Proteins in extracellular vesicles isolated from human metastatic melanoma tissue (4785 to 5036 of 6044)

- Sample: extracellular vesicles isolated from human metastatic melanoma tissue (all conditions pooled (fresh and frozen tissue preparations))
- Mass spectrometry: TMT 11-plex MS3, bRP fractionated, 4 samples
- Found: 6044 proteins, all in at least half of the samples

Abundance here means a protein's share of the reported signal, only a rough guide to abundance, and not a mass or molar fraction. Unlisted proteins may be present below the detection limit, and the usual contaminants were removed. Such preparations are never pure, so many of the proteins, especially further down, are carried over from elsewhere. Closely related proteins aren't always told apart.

Rank	Gene name	Protein	Amount (ppm)
4785	DPH1	2-(3-amino-3-carboxypropyl)histidine synthase subunit 1	23
4786	EXOSC6	Exosome complex component MTR3	23
4787	TSPYL1	Testis-specific Y-encoded-like protein 1	23
4788	BRCC3	Lys-63-specific deubiquitinase BRCC36	23
4789	SYT7	Synaptotagmin-7	23
4790	BCL10	B-cell lymphoma/leukemia 10	23
4791	UBE2K	Ubiquitin-conjugating enzyme E2 K	23
4792	METTL16	RNA N(6)-adenosine-methyltransferase METTL16	23
4793	FCHO2	F-BAR domain only protein 2	23
4794	CEP104	Centrosomal protein of 104 kDa	22
4795	GLTP	Glycolipid transfer protein	22
4796	DHX8	ATP-dependent RNA helicase DHX8	22
4797	PBK	Lymphokine-activated killer T-cell-originated protein kinase	22
4798	MORC2	ATPase MORC2	22
4799	SAR1B	Small COPII coat GTPase SAR1B	22
4800	RHCE	Blood group Rh(CE) polypeptide	22
4801	TBCEL	Tubulin-specific chaperone cofactor E-like protein	22
4802	SYNJ2BP	Synaptojanin-2-binding protein	22
4803	CHST12	Carbohydrate sulfotransferase 12	22
4804	HAUS4	HAUS augmin-like complex subunit 4	22
4805	WDR77	Methylosome protein WDR77	22
4806	GSTT2B	Glutathione S-transferase theta-2B	22
4807	KIF3B	Kinesin-like protein KIF3B	22
4808	GASK1B	Golgi-associated kinase 1B	22
4809	GORASP1	Golgi reassembly-stacking protein 1	22
4810	SELENOK	Selenoprotein K	22
4811	MAVS	Mitochondrial antiviral-signaling protein	22
4812	LTC4S	Leukotriene C4 synthase	22
4813	GPHN	Gephyrin	22
4814	RNF185	E3 ubiquitin-protein ligase RNF185	22
4815	TPRKB	EKC/KEOPS complex subunit TPRKB	22
4816	ARGLU1	Arginine and glutamate-rich protein 1	22
4817	TRABD	TraB domain-containing protein	22
4818	PIGQ	Phosphatidylinositol N-acetylglucosaminyltransferase subunit Q	22
4819	CKMT1A	Creatine kinase U-type, mitochondrial	22
4820	SNRPA1	U2 small nuclear ribonucleoprotein A'	22
4821	EXOSC2	Exosome complex component RRP4	22
4822	OSBPL10	Oxysterol-binding protein-related protein 10	22
4823	CDC34	Ubiquitin-conjugating enzyme E2 R1	22
4824	KCNN4	Intermediate conductance calcium-activated potassium channel protein 4	22
4825	ZSWIM8	Zinc finger SWIM domain-containing protein 8	22
4826	ENOPH1	Enolase-phosphatase E1	22
4827	HIP1R	Huntingtin-interacting protein 1-related protein	22
4828	CYRIA	CYFIP-related Rac1 interactor A	22
4829	FBXO6	F-box only protein 6	22
4830	SCRN1	Secernin-1	22
4831	PNMA1	Paraneoplastic antigen Ma1	22
4832	PEF1	Peflin	22
4833	RAB11FIP5	Rab11 family-interacting protein 5	22
4834	HFE	Hereditary hemochromatosis protein	22
4835	SSH2	Protein phosphatase Slingshot homolog 2	22
4836	MAP4K5	Mitogen-activated protein kinase kinase kinase kinase 5	22
4837	CDK4	Cyclin-dependent kinase 4	22
4838	ANAPC2	Anaphase-promoting complex subunit 2	22
4839	FUBP1	Far upstream element-binding protein 1	22
4840	COX20	Cytochrome c oxidase assembly protein COX20, mitochondrial	22
4841	STAT5A	Signal transducer and activator of transcription 5A	22
4842	GNB1L	Guanine nucleotide-binding protein subunit beta-like protein 1	22
4843	TMC6	Transmembrane channel-like protein 6	22
4844	RPS6KA4	Ribosomal protein S6 kinase alpha-4	22
4845	PGK2	Phosphoglycerate kinase 2	22
4846	VEZT	Vezatin	22
4847	OGDHL	2-oxoglutarate dehydrogenase-like, mitochondrial	22
4848	CKMT2	Creatine kinase S-type, mitochondrial	22
4849	URGCP	Up-regulator of cell proliferation	21
4850	MED27	Mediator of RNA polymerase II transcription subunit 27	21
4851	COPZ2	Coatomer subunit zeta-2	21
4852	TARS3	Threonine--tRNA ligase 2, cytoplasmic	21
4853	PRPF38A	Pre-mRNA-splicing factor 38A	21
4854	KIF5A	Kinesin heavy chain isoform 5A	21
4855	ZNF598	E3 ubiquitin-protein ligase ZNF598	21
4856	INTS4	Integrator complex subunit 4	21
4857	ZNHIT2	Zinc finger HIT domain-containing protein 2	21
4858	RASA1	Ras GTPase-activating protein 1	21
4859	OLFM4	Olfactomedin-4	21
4860	FYB1	FYN-binding protein 1	21
4861	GP1BB	Platelet glycoprotein Ib beta chain	21
4862	YBX3	Y-box-binding protein 3	21
4863	POLR3E	DNA-directed RNA polymerase III subunit RPC5	21
4864	SLC35C1	GDP-fucose transporter 1	21
4865	FPGT	Fucose-1-phosphate guanylyltransferase	21
4866	VPS37A	Vacuolar protein sorting-associated protein 37A	21
4867	LETMD1	LETM1 domain-containing protein 1	21
4868	ADCK1	AarF domain-containing protein kinase 1	21
4869	C1GALT1	Glycoprotein-N-acetylgalactosamine 3-beta-galactosyltransferase 1	21
4870	SP110	Sp110 nuclear body protein	21
4871	DTNB	Dystrobrevin beta	21
4872	TRAPPC5	Trafficking protein particle complex subunit 5	21
4873	RRP9	U3 small nucleolar RNA-interacting protein 2	21
4874	CNOT11	CCR4-NOT transcription complex subunit 11	21
4875	FHL3	Four and a half LIM domains protein 3	21
4876	OSGEPL1	tRNA N6-adenosine threonylcarbamoyltransferase, mitochondrial	21
4877	UBXN4	UBX domain-containing protein 4	21
4878	NCK1	SH2/SH3 adapter protein NCK1	21
4879	NISCH	Nischarin	21
4880	SYP	Synaptophysin	21
4881	CEP131	Centrosomal protein of 131 kDa	21
4882	SMARCE1	SWI/SNF-related matrix-associated actin-dependent regulator of chromatin subfamily E member 1	21
4883	CST2	Cystatin-SA	21
4884	RAB12	Ras-related protein Rab-12	21
4885	MAGOH	Protein mago nashi homolog	21
4886	PPP4C	Serine/threonine-protein phosphatase 4 catalytic subunit	21
4887	TTC1	Tetratricopeptide repeat protein 1	21
4888	ACACB	Acetyl-CoA carboxylase 2	21
4889	CD68	Macrosialin	21
4890	MICU1	Calcium uptake protein 1, mitochondrial	21
4891	EXOSC7	Exosome complex component RRP42	21
4892	PDXP	Chronophin	21
4893	RASAL3	RAS protein activator like-3	21
4894	PPP1R18	Phostensin	21
4895	TRIM2	Tripartite motif-containing protein 2	21
4896	ATP2B2	Plasma membrane calcium-transporting ATPase 2	21
4897	KLHL22	Kelch-like protein 22	21
4898	TAOK2	Serine/threonine-protein kinase TAO2	21
4899	ADIPOR1	Adiponectin receptor protein 1	20
4900	MEMO1	Protein MEMO1	20
4901	QTRT2	Queuine tRNA-ribosyltransferase accessory subunit 2	20
4902	FOLH1	Glutamate carboxypeptidase 2	20
4903	SAAL1	Protein SAAL1	20
4904	ATAD3B	ATPase family AAA domain-containing protein 3B	20
4905	RSPRY1	RING finger and SPRY domain-containing protein 1	20
4906	TFB1M	Dimethyladenosine transferase 1, mitochondrial	20
4907	FBXO32	F-box only protein 32	20
4908	GALM	Galactose mutarotase	20
4909	CUTA	Protein CutA	20
4910	IGLV8-61	Immunoglobulin lambda variable 8-61	20
4911	PRPF4	U4/U6 small nuclear ribonucleoprotein Prp4	20
4912	SESN1	Sestrin-1	20
4913	GPR180	Integral membrane protein GPR180	20
4914	VNN2	Pantetheine hydrolase VNN2	20
4915	CENPE	Centromere-associated protein E	20
4916	VPS37B	Vacuolar protein sorting-associated protein 37B	20
4917	UNG	Uracil-DNA glycosylase	20
4918	SACS	Sacsin	20
4919	MAP4K2	Mitogen-activated protein kinase kinase kinase kinase 2	20
4920	ANK3	Ankyrin-3	20
4921	MCM4	DNA replication licensing factor MCM4	20
4922	IRF3	Interferon regulatory factor 3	20
4923	MAMDC2	MAM domain-containing protein 2	20
4924	BTN3A3	Butyrophilin subfamily 3 member A3	20
4925	SMAD2	Mothers against decapentaplegic homolog 2	20
4926	F8A1	40-kDa huntingtin-associated protein	20
4927	DNAJB2	DnaJ homolog subfamily B member 2	20
4928	PTGR2	Prostaglandin reductase 2	20
4929	TRO	Trophinin	20
4930	ACTL6A	Actin-like protein 6A	20
4931	UAP1	UDP-N-acetylhexosamine pyrophosphorylase	20
4932	ALPL	Alkaline phosphatase, tissue-nonspecific isozyme	20
4933	AGTPBP1	Cytosolic carboxypeptidase 1	20
4934	IP6K1	Inositol hexakisphosphate kinase 1	20
4935	BCKDK	Branched-chain alpha-ketoacid dehydrogenase kinase	20
4936	GABPA	GA-binding protein alpha chain	20
4937	TMEM30A	Cell cycle control protein 50A	20
4938	NES	Nestin	20
4939	PDE5A	cGMP-specific 3',5'-cyclic phosphodiesterase	20
4940	MVK	Mevalonate kinase	20
4941	OASL	2'-5'-oligoadenylate synthase-like protein	20
4942	PRKCI	Protein kinase C iota type	20
4943	CNNM2	Metal transporter CNNM2	20
4944	PCMTD1	Protein-L-isoaspartate O-methyltransferase domain-containing protein 1	20
4945	PGAP6	Post-GPI attachment to proteins factor 6	19
4946	C2CD2L	Phospholipid transfer protein C2CD2L	19
4947	PLCB2	1-phosphatidylinositol 4,5-bisphosphate phosphodiesterase beta-2	19
4948	DEF8	Differentially expressed in FDCP 8 homolog	19
4949	DMD	Dystrophin	19
4950	PRKD2	Serine/threonine-protein kinase D2	19
4951	GYS2	Glycogen [starch] synthase, liver	19
4952	CCNK	Cyclin-K	19
4953	MLST8	Target of rapamycin complex subunit LST8	19
4954	PHF8	Histone lysine demethylase PHF8	19
4955	TRIM4	E3 ubiquitin-protein ligase TRIM4	19
4956	TASP1	Threonine aspartase 1	19
4957	POLG2	DNA polymerase subunit gamma-2	19
4958	DAXX	Death domain-associated protein 6	19
4959	EXOSC5	Exosome complex component RRP46	19
4960	EEF2K	Eukaryotic elongation factor 2 kinase	19
4961	IL10RB	Interleukin-10 receptor subunit beta	19
4962	CLMN	Calmin	19
4963	STRN4	Striatin-4	19
4964	CNRIP1	CB1 cannabinoid receptor-interacting protein 1	19
4965	CNPY4	Protein canopy homolog 4	19
4966	IGHV4-34	Immunoglobulin heavy variable 4-34	19
4967	AOAH	Acyloxyacyl hydrolase	19
4968	PWP1	Periodic tryptophan protein 1 homolog	19
4969	HAUS6	HAUS augmin-like complex subunit 6	19
4970	ARHGAP25	Rho GTPase-activating protein 25	19
4971	SHKBP1	SH3KBP1-binding protein 1	19
4972	LAIR1	Leukocyte-associated immunoglobulin-like receptor 1	19
4973	EDRF1	Erythroid differentiation-related factor 1	19
4974	MRM3	rRNA methyltransferase 3, mitochondrial	19
4975	CCDC126	Coiled-coil domain-containing protein 126	19
4976	GCNT2	N-acetyllactosaminide beta-1,6-N-acetylglucosaminyl-transferase	19
4977	U2SURP	U2 snRNP-associated SURP motif-containing protein	19
4978	STAMBP	STAM-binding protein	19
4979	CRK	Adapter molecule crk	19
4980	TPBG	Trophoblast glycoprotein	19
4981	TBCK	TBC domain-containing protein kinase-like protein	19
4982	OGFOD3	2-oxoglutarate and iron-dependent oxygenase domain-containing protein 3	19
4983	ERI1	3'-5' exoribonuclease 1	19
4984	GDPGP1	GDP-D-glucose phosphorylase 1	19
4985	PPP2R5C	Serine/threonine-protein phosphatase 2A 56 kDa regulatory subunit gamma isoform	19
4986	SH3KBP1	SH3 domain-containing kinase-binding protein 1	19
4987	GPATCH4	G patch domain-containing protein 4	19
4988	PGLYRP2	N-acetylmuramoyl-L-alanine amidase	19
4989	RAVER1	Ribonucleoprotein PTB-binding 1	19
4990	CSGALNACT1	Chondroitin sulfate N-acetylgalactosaminyltransferase 1	19
4991	METTL2B	tRNA N(3)-cytidine methyltransferase METTL2B	19
4992	IRF9	Interferon regulatory factor 9	19
4993	NUP62	Nuclear pore glycoprotein p62	19
4994	TM7SF2	Delta(14)-sterol reductase TM7SF2	19
4995	PAK4	Serine/threonine-protein kinase PAK 4	19
4996	CIAO2A	Cytosolic iron-sulfur assembly component 2A	19
4997	YTHDF2	YTH domain-containing family protein 2	19
4998	ROGDI	Protein rogdi homolog	19
4999	KLC2	Kinesin light chain 2	19
5000	CDH13	Cadherin-13	19
5001	MYO9A	Unconventional myosin-IXa	19
5002	PDLIM7	PDZ and LIM domain protein 7	19
5003	SPP1	Osteopontin	19
5004	CCDC124	Coiled-coil domain-containing protein 124	19
5005	CLEC12A	C-type lectin domain family 12 member A	19
5006	PFDN4	Prefoldin subunit 4	19
5007	RAP1GAP	Rap1 GTPase-activating protein 1	18
5008	AP4M1	AP-4 complex subunit mu-1	18
5009	PRRC1	Protein PRRC1	18
5010	MAPKBP1	Mitogen-activated protein kinase-binding protein 1	18
5011	RNASE3	Eosinophil cationic protein	18
5012	TMEM237	Transmembrane protein 237	18
5013	CHI3L1	Chitinase-3-like protein 1	18
5014	SERPINF2	Alpha-2-antiplasmin	18
5015	FXYD6	FXYD domain-containing ion transport regulator 6	18
5016	TBC1D7	TBC1 domain family member 7	18
5017	OGFRL1	Opioid growth factor receptor-like protein 1	18
5018	CYTH3	Cytohesin-3	18
5019	SLC16A7	Monocarboxylate transporter 2	18
5020	ZFR	Zinc finger RNA-binding protein	18
5021	OTUD7B	OTU domain-containing protein 7B	18
5022	RFTN1	Raftlin	18
5023	MTX3	Metaxin-3	18
5024	IGSF6	Immunoglobulin superfamily member 6	18
5025	SMIM7	Small integral membrane protein 7	18
5026	SRSF6	Serine/arginine-rich splicing factor 6	18
5027	VRK2	Serine/threonine-protein kinase VRK2	18
5028	FTO	Alpha-ketoglutarate-dependent dioxygenase FTO	18
5029	PEX12	Peroxisome assembly protein 12	18
5030	CARM1	Histone-arginine methyltransferase CARM1	18
5031	PGGHG	Protein-glucosylgalactosylhydroxylysine glucosidase	18
5032	NUDT3	Diphosphoinositol polyphosphate phosphohydrolase 1	18
5033	CLDND1	Claudin domain-containing protein 1	18
5034	OTUD6B	Deubiquitinase OTUD6B	18
5035	CAMK4	Calcium/calmodulin-dependent protein kinase type IV	18
5036	ORC3	Origin recognition complex subunit 3	18